== Caenorhabditis elegans CELE_T28A11.2 (T20D4.11-like domain-containing protein) [A5HU97] ==

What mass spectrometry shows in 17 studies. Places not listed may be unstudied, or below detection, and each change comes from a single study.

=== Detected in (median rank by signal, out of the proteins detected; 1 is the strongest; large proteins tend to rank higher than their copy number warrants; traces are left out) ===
* adult worm: no. 250 of 1900 (1 study)
* whole body: no. 1300 of 4900 (4 studies, 1200 to 1900)
* whole animal: no. 1200 of 3300 (2 studies, 1000 to 1300)
* dauer larva: no. 1300 of 3100 (1 study)
* whole organism: no. 2000 of 4100 (4 studies, 1100 to 2500)
* larva: no. 2000 of 3300 (1 study)
* young adult: no. 3100 of 5200 (2 studies, 2900 to 3300)

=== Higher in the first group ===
* adult day 10 vs adult day 1 [single whole adult Caenorhabditis elegans worms]: 6.6-fold (n=10)
* adult day 5 vs adult day 1 [single whole adult Caenorhabditis elegans worms]: 6.1-fold (n=11)
* UV-B (60 mJ/cm2, 6 h) vs mock treatment [whole L1 larvae of Caenorhabditis elegans (wild type N2)]: 2.2-fold (n=5)
* UV-B (60 mJ/cm2, 6 h) vs mock treatment [whole L1 larvae of Caenorhabditis elegans lin-52(n771) mutants]: 2.4-fold (n=5)
* day 5 vs day 1 of adulthood, wild type [whole adult C. elegans worms]: 1.7-fold (n=4)
* day 15 vs day 1 of adulthood, wild type [whole adult C. elegans worms]: 4.9-fold (n=4)
* daf-2(e1370) vs wild type, both at day 15 of adulthood [whole adult C. elegans worms]: 1.6-fold (n=4)
* adult day 12 vs adult day 2, both control RNAi [whole adult Caenorhabditis elegans worms fed E. coli HT115]: 3.5-fold (n=5)
* 200 µg/mL silica nanoparticles vs water mock control [whole 4-day-old adult Caenorhabditis elegans EG1285 unc-47p::GFP GABAergic reporter worms]: 3.7-fold (n=6)

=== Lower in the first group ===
* mobility class C vs mobility class A [single whole aged Caenorhabditis elegans worms]: 9.8-fold (n=10)
* mobility class C vs mobility class B [single whole aged Caenorhabditis elegans worms]: 9.6-fold (n=10)
* L3 larvae (exiting dauer) vs dauer larvae [whole daf-2(e1370) mutant Caenorhabditis elegans larvae]: 3-fold (n=3)